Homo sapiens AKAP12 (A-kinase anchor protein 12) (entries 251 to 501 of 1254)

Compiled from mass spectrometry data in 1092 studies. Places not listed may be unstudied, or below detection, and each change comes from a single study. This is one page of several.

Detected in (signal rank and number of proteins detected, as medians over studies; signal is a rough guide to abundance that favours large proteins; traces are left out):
- cholangiocytes | no. 1000 of 7500 (1 study)
- HEK293A cells | no. 760 of 4400 (1 study)
- OKF6/TERT1 cells | no. 740 of 4100 (1 study)
- WI-38 cells | no. 580 of 2500 (1 study)
- endothelial colony forming cells | no. 1100 of 8300 (1 study)
- parietal cortex | no. 710 of 3700 (1 study)
- heart left ventricle | no. 970 of 6800 (2 studies, 530 to 1400)
- cardiac endothelial cells | no. 1100 of 8400 (1 study)
- Expi293F cells | no. 690 of 3400 (1 study)
- cultured adipocytes | no. 920 of 6000 (1 study)
- entorhinal cortex | no. 820 of 4800 (1 study)
- iPSC-derived endothelial cells | no. 980 of 6700 (1 study)
- BeWo b30 cells | no. 760 of 4000 (1 study)
- cultured cancer cells | no. 1100 of 8300 (1 study)
- BT12 cells | no. 590 of 2400 (1 study)
- PANC-1 and stellate cell co-culture | no. 580 of 2200 (1 study)
- white matter | no. 550 of 2000 (6 studies, 210 to 810)
- brain | no. 840 of 4700 (5 studies, 400 to 1800)
- CHP-212 cells | no. 540 of 1900 (1 study)
- HFF-1 cells (Homo sapiens with Monkeypox virus) | no. 680 of 3000 (1 study)
- medulla oblongata | no. 670 of 2900 (1 study)
- A549 cells (Homo sapiens with Severe acute respiratory syndrome coronavirus 2) | no. 790 of 4100 (4 studies, 190 to 1400)
- neural stem cell spheroids | no. 640 of 2600 (1 study)
- testicular peritubular cells | no. 630 of 2600 (2 studies, 480 to 780)
- Flp-In 293 cells | no. 1100 of 7700 (1 study)
- MRC-5 cells (Homo sapiens with Simian adenovirus Y25 with Severe acute respiratory syndrome coronavirus 2) | no. 960 of 5900 (1 study)
- foreskin fibroblasts | no. 690 of 3000 (3 studies, 61 to 810)
- WM239A cells | no. 1100 of 7200 (1 study)
- lung | no. 710 of 3200 (10 studies, middle half 480 to 1000)
- A375R cells | no. 950 of 5600 (1 study)
- endometrial stromal cells | no. 450 of 1300 (1 study)
- dermal fibroblasts | no. 900 of 5000 (9 studies, middle half 650 to 1500)
- 451Lu cells | no. 810 of 4000 (1 study)
- ES-2 cells | no. 900 of 4800 (1 study)
- OE33 cells | no. 880 of 4600 (2 studies, 95 to 1700)
- iPSC-derived cardiomyocytes | no. 890 of 4600 (8 studies, middle half 800 to 1100)
- temporal lobe | no. 810 of 3800 (1 study)
- HEK293 Flp-In cells | no. 1200 of 8400 (1 study)
- KBM-7 cells | no. 1200 of 7500 (1 study)
- bronchial epithelial cells (Homo sapiens with Severe acute respiratory syndrome-related coronavirus) | no. 980 of 5400 (1 study)
- SW1990 cells | no. 1100 of 7000 (1 study)
- perirhinal cortex | no. 940 of 4900 (1 study)
- cerebral organoids | no. 990 of 5400 (9 studies, middle half 660 to 1300)
- 2102Ep cells | no. 770 of 3200 (1 study)
- anterior lens capsule | no. 1000 of 5500 (1 study)
- BxPC-3 cells | no. 670 of 2400 (1 study)
- substantia nigra | no. 780 of 3200 (4 studies, 110 to 1300)
- adrenal medulla | no. 680 of 2400 (1 study)
- gingival fibroblasts (Homo sapiens with Human alphaherpesvirus 1) | no. 1000 of 5200 (1 study)
- ovarian tumor | no. 1200 of 7300 (3 studies, 910 to 1700)
- 293T cells (Homo sapiens with Severe acute respiratory syndrome coronavirus 2) | no. 1200 of 7600 (1 study)
- amygdala | no. 580 of 1700 (1 study)
- intestine | no. 690 of 2400 (2 studies, 430 to 950)
- BT40 cells | no. 960 of 4600 (1 study)
- SU-DIPGXIII cells | no. 720 of 2600 (1 study)
- iPSC-derived skeletal muscle cells | no. 480 of 1200 (1 study)
- Hs68 cells | no. 480 of 1200 (1 study)
- PC-3 cells | no. 1100 of 5800 (10 studies, middle half 420 to 2100)
- 293T cells | no. 1100 of 5400 (2 studies, 910 to 1200)
- SK-MEL-28 cells | no. 1200 of 7000 (2 studies, 430 to 2000)
- bone marrow mesenchymal progenitor cells | no. 850 of 3500 (1 study)
- mural thrombus | no. 610 of 1700 (1 study)
- LPS141 cells | no. 1200 of 6600 (1 study)
- fibroblasts (Homo sapiens with human cytomegalovirus) | no. 1200 of 6600 (1 study)
- temporal artery | no. 960 of 4200 (1 study)
- HFE145 cells | no. 720 of 2400 (1 study)
- JHOC-5 cells | no. 1200 of 6900 (2 studies, 290 to 2200)
- frontal lobe | no. 810 of 3000 (1 study)
- SK-N-BE(2) cells | no. 1200 of 6600 (2 studies, 340 to 2100)
- bone marrow stromal cells | no. 790 of 2800 (2 studies, 250 to 1300)
- bone marrow stromal stem cells | no. 910 of 3700 (1 study)
- DKFZ-BT40 cells | no. 1100 of 5600 (1 study)
- RD cells | no. 1300 of 7700 (2 studies, 1300 to 1400)
- prostate tumor orthograft (Homo sapiens with Mus musculus) | no. 830 of 3000 (1 study)
- pleura | no. 1100 of 5500 (1 study)
- SK-N-SH cells (Homo sapiens with Japanese encephalitis virus) | no. 860 of 3200 (1 study)
- Caki-1 cells | no. 720 of 2200 (1 study)
- kidney endothelial cells | no. 1400 of 8500 (1 study)
- SK-N-SH cells | no. 880 of 3300 (1 study)
- cortical neurons | no. 720 of 2200 (1 study)
- occipital cortex | no. 970 of 3800 (1 study)
- SK-N-SH cells (Homo sapiens with West Nile virus) | no. 890 of 3200 (1 study)
- SUIT-2 cells | no. 750 of 2300 (2 studies, 630 to 870)
- colon | no. 1000 of 4400 (7 studies, 490 to 1600)
- olfactory mucosa | no. 910 of 3300 (1 study)
- cardiac fibroblasts | no. 890 of 3200 (2 studies, 670 to 1100)
- neuroepithelial stem cells | no. 900 of 3200 (1 study)
- stem cell-derived islets | no. 1100 of 4700 (1 study)
- inner limiting membrane | no. 410 of 670 (1 study)
- NT2 cells | no. 1200 of 6100 (2 studies, 780 to 1700)
- ileum | no. 950 of 3500 (1 study)
- MRC-5 cells | no. 1100 of 4700 (2 studies, 920 to 1300)
- A2780 cells | no. 1400 of 7300 (3 studies, 1000 to 1600)
- endometrial organoids | no. 520 of 1100 (1 study)
- SNU-475 cells | no. 520 of 1000 (1 study)
- appendix | no. 730 of 2000 (1 study)
- cardiac organoids | no. 1200 of 5200 (2 studies, 420 to 1900)
- lung tumor | no. 1200 of 5700 (4 studies, 130 to 1800)
- fibroblasts | no. 1200 of 5700 (6 studies, 60 to 2200)
- N/TERT-1 keratinocytes | no. 1400 of 6900 (1 study)
- iPSC-derived cardiomyocyte differentiation culture | no. 1100 of 4400 (1 study)
- carotid artery | no. 760 of 2200 (1 study)
- AC16 cells | no. 1300 of 6500 (2 studies, 970 to 1700)
- HEK293 cells | no. 1300 of 5700 (50 studies, middle half 600 to 1700)
- melanoma | no. 1400 of 7300 (3 studies, 290 to 2300)
- paraganglioma | no. 990 of 3500 (1 study)
- NBL-S cells | no. 1000 of 3900 (1 study)
- KCNR cells | no. 1600 of 8700 (1 study)
- brainstem | no. 1100 of 4000 (1 study)
- kidney | no. 940 of 3100 (8 studies, middle half 560 to 1100)
- 786-O cells | no. 800 of 2200 (1 study)
- HEK293T cells | no. 1300 of 5400 (44 studies, middle half 580 to 1500)
- bladder cancer cell lines | no. 1200 of 4900 (1 study)
- temporal cortex | no. 1200 of 4800 (2 studies, 1100 to 1300)
- MelJuSo cells | no. 1200 of 5000 (2 studies, 430 to 2100)
- liver spheroids | no. 1400 of 5900 (1 study)
- TIG-3 cells | no. 1500 of 6700 (1 study)
- olfactory neuroepithelial cells | no. 960 of 2900 (1 study)
- NCI-H2030 cells | no. 1300 of 5600 (2 studies, 480 to 2200)
- pluripotent stem cells | no. 1400 of 5600 (1 study)
- anus | no. 910 of 2600 (1 study)
- SW1710 cells | no. 910 of 2500 (1 study)
- bronchial epithelial cells | no. 1300 of 5500 (1 study)
- brain endothelial cells | no. 1700 of 8500 (1 study)
- HD-MB03 cells | no. 1200 of 4300 (2 studies, 760 to 1600)
- ovarian carcinoma | no. 1200 of 4400 (1 study)
- TT cells | no. 1700 of 8100 (1 study)
- U2OS cells | no. 1400 of 5400 (15 studies, middle half 500 to 1800)
- blastocyst | no. 1400 of 5800 (1 study)
- PSN1 cells | no. 1700 of 8900 (1 study)
- BE(2)-C cells | no. 1400 of 5400 (2 studies, 930 to 1800)
- primary hepatocytes | no. 1400 of 5400 (2 studies, 780 to 2000)
- thyroid gland | no. 1200 of 4100 (2 studies, 660 to 1800)
- SCC13 cells | no. 1200 of 4400 (1 study)
- Hep3B2.1-7 cells | no. 1500 of 6600 (1 study)
- MEL202 R625G-DEG cells | no. 1700 of 7900 (1 study)
- uterosacral ligament | no. 560 of 870 (1 study)
- spinal cord | no. 550 of 820 (1 study)
- left ventricle | no. 1400 of 5000 (5 studies, 830 to 2200)
- pancreatic cancer cells | no. 1500 of 6300 (3 studies, 640 to 2000)
- adrenal gland | no. 1500 of 6300 (3 studies, 1200 to 2800)
- NT2-D1 cells | no. 1300 of 4800 (1 study)
- craniopharyngioma | no. 1200 of 3600 (1 study)
- NIH:OVCAR-3 cells | no. 1400 of 4900 (1 study)
- iPSC-derived midbrain dopaminergic neurons | no. 1600 of 6800 (2 studies, 160 to 3100)
- myospheres | no. 980 of 2500 (1 study)
- NLF cells | no. 1200 of 3600 (1 study)
- meninges | no. 980 of 2400 (1 study)
- A-498 cells | no. 1700 of 7400 (1 study)
- SiHa cells (Homo sapiens with Human papillomavirus type 16) | no. 1300 of 3900 (1 study)
- MIA PaCa-2 cells | no. 1400 of 4900 (3 studies, 540 to 2400)
- iPSC-derived cardioids | no. 1400 of 4600 (1 study)
- HEK293T cells (Homo sapiens with Severe acute respiratory syndrome coronavirus 2) | no. 1500 of 5200 (1 study)
- SW480 cells | no. 1700 of 6900 (7 studies, 83 to 3700)
- pancreas | no. 1700 of 6400 (3 studies, 940 to 2300)
- ventricular zone | no. 1100 of 2600 (1 study)
- brainstem organoids | no. 1100 of 3000 (1 study)
- medulloblastoma | no. 1800 of 7700 (2 studies, 750 to 2900)
- adipose-derived stem cells | no. 1200 of 3100 (1 study)
- trigeminal ganglion | no. 1000 of 2300 (1 study)
- HFF cells infected with parasites (Toxoplasma gondii with Homo sapiens) | no. 1300 of 4000 (1 study)
- SH-SY5Y cells | no. 1800 of 7500 (13 studies, middle half 990 to 2400)
- olfactory bulb | no. 1200 of 3000 (2 studies, 750 to 1600)
- dermal interstitial fluid | no. 770 of 1300 (1 study)
- K029A cells | no. 1700 of 6600 (1 study)
- myoblasts | no. 1100 of 2700 (2 studies, 1000 to 1200)
- high-grade glioma | no. 1300 of 3500 (2 studies)
- pancreatic tumor epithelium | no. 1200 of 3200 (1 study)
- T-REx-293 cells | no. 1800 of 7100 (2 studies, 1600 to 2100)
- HPAF-II cells | no. 1100 of 2700 (3 studies, 590 to 1300)
- giant cell tumor of bone cells | no. 1800 of 7000 (1 study)
- iPSC-derived midbrain progenitor cells | no. 1800 of 6700 (1 study)
- myoblasts (Homo sapiens with Zika virus) | no. 1300 of 3300 (1 study)
- occipital artery | no. 1400 of 4200 (1 study)
- HCA2 fibroblasts | no. 1000 of 2000 (1 study)
- LS180 cells | no. 2400 of 11000 (1 study)
- seminal vesicle | no. 970 of 1800 (1 study)
- granulosa cells | no. 1400 of 4000 (4 studies, 940 to 2100)
- OMM2.5 cells | no. 1300 of 3400 (1 study)
- right ventricle myocardium | no. 1200 of 2600 (1 study)
- iPSC-derived dopaminergic neurons | no. 2200 of 8800 (1 study)
- UM-UC-3 cells | no. 1700 of 5200 (1 study)
- SF188 cells | no. 1200 of 2800 (1 study)
- MDA-MB-231 cells | no. 1700 of 5700 (13 studies, middle half 900 to 3300)
- differentiated neural progenitor cells | no. 1800 of 5900 (1 study)
- Huh7 xenograft tumor (Homo sapiens with Mus musculus) | no. 1600 of 4400 (1 study)
- double-positive cells | no. 1800 of 5800 (1 study)
- SK-N-BE(2)-C cells | no. 1600 of 4700 (1 study)
- breast tumor | no. 1700 of 4900 (3 studies, 1400 to 2200)
- BLM cells | no. 2100 of 7700 (1 study)
- soleus muscle | no. 1700 of 4700 (2 studies, 1300 to 2000)
- adipose tissue mast cells | no. 1300 of 3000 (1 study)
- placental villi (Homo sapiens with Zika virus) | no. 1400 of 3200 (1 study)
- SW480 and SW620 cells | no. 1500 of 3700 (1 study)
- teratoma | no. 1400 of 3400 (1 study)
- monocyte-derived mature dendritic cells (Homo sapiens with Human alphaherpesvirus 1) | no. 1500 of 3900 (1 study)
- pancreatic stellate cells | no. 1600 of 4200 (1 study)
- CFPAC-1 cells | no. 1100 of 2100 (1 study)
- H1792 cells | no. 1300 of 2900 (1 study)
- HFFF-TERT fibroblasts | no. 2000 of 6900 (2 studies, 280 to 3800)
- cortical plate | no. 1300 of 2600 (1 study)
- melanoma tumor | no. 1300 of 2700 (1 study)
- skeletal muscle fibers | no. 1200 of 2400 (4 studies, 1100 to 1300)
- NCI-H838 cells | no. 1400 of 3100 (1 study)
- urothelial tumor cells | no. 1500 of 3700 (1 study)
- Capan-2 cells | no. 1200 of 2400 (3 studies, 280 to 1700)
- exocrine pancreas parenchyma | no. 1200 of 2500 (1 study)
- left ventricle myocardium | no. 1300 of 2700 (1 study)
- mature monocyte-derived dendritic cells (Homo sapiens with human herpesvirus 2) | no. 1600 of 3800 (1 study)
- thoracic aorta | no. 2100 of 6800 (1 study)
- esophagus | no. 1700 of 4600 (4 studies, 1300 to 3300)
- 1321N1 cells | no. 2600 of 11000 (1 study)
- placental villi | no. 1500 of 3200 (1 study)
- CHME3 cells | no. 1600 of 3800 (1 study)
- HFFF-TERT fibroblasts (Homo sapiens with Vaccinia virus) | no. 2100 of 6900 (2 studies, 320 to 4000)
- QBI-293 cells | no. 2200 of 7000 (1 study)
- hESC-derived organoids | no. 2200 of 7200 (1 study)
- Hs 578T cells | no. 2000 of 5600 (2 studies, 1600 to 2300)
- Ishikawa cells | no. 1900 of 5400 (2 studies, 590 to 3200)
- monocyte-derived mature dendritic cells (Homo sapiens with Human alphaherpesvirus 2) | no. 1600 of 3900 (1 study)
- monocyte-derived dendritic cells | no. 1200 of 2100 (1 study)
- myotubes | no. 1300 of 2500 (3 studies, 810 to 1400)
- monocyte-derived mature dendritic cells | no. 1600 of 3900 (1 study)
- glioma stem cells | no. 2400 of 8500 (2 studies, 220 to 4700)
- HepAD38 cells | no. 1800 of 4400 (1 study)
- IGROV1 cells | no. 1900 of 5200 (1 study)
- CuFi-5 cells | no. 1600 of 3700 (1 study)
- mature monocyte-derived dendritic cells (Homo sapiens with human herpesvirus 1) | no. 1700 of 3800 (1 study)
- amniotic fluid cells | no. 1400 of 2700 (1 study)
- H226 cells | no. 1500 of 3100 (1 study)
- brain organoids (Homo sapiens with Oropouche virus) | no. 2000 of 5200 (1 study)
- thyroid | no. 1200 of 2100 (2 studies, 1100 to 1400)
- keratinocytes | no. 1700 of 4000 (3 studies, 1700 to 2000)
- A673 cells | no. 2100 of 5900 (2 studies, 810 to 3400)
- NCI-H292 cells | no. 2100 of 6000 (1 study)
- CA1 region of hippocampus | no. 2000 of 5300 (1 study)
- SK-OV-3 cells | no. 1700 of 3900 (5 studies, 170 to 2900)
- cytotrophoblast progenitor cells | no. 1500 of 2900 (1 study)
- myocardium | no. 2200 of 6000 (1 study)
- HFFF-TERT fibroblasts (Homo sapiens with human cytomegalovirus) | no. 2100 of 5800 (1 study)
- SQ20B cells | no. 1600 of 3200 (1 study)
- SCC61 cells | no. 1600 of 3300 (1 study)
- 22Rv1 cells | no. 2200 of 6000 (4 studies, 750 to 3300)
- HT-1080 cells | no. 2000 of 5000 (5 studies, 600 to 2700)
- skin | no. 1700 of 3700 (7 studies, 230 to 2900)
- gastric cancer cell lines | no. 2400 of 7500 (1 study)
- Huh7 cells (Homo sapiens with Severe acute respiratory syndrome coronavirus 2) | no. 2500 of 7600 (1 study)
- interventricular septum | no. 2100 of 5400 (1 study)
- neurons | no. 2200 of 5800 (1 study)
- liver | no. 2000 of 4900 (9 studies, middle half 1600 to 2700)
- prostate cancer cells | no. 1900 of 4500 (2 studies, 1300 to 2600)